Title: Bordetella pertussis BP0075 (Probable glutathione S-transferase)

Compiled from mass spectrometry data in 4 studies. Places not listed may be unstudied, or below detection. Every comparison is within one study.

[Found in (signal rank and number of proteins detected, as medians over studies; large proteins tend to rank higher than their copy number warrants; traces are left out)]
• cultured cells	rank 820 of 1500 (3 studies, 540 to 1100)

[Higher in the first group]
• hfq deletion vs wild type, both in iron-depleted medium [Bordetella pertussis Tohama I cultured in Steiner-Scholte medium]: quantified only in hfq mutant iron-depleted (n=4)
• iron-depleted vs iron-replete medium, hfq mutant [Bordetella pertussis Tohama I cultured in Steiner-Scholte medium]: quantified only in hfq mutant iron-depleted (n=4)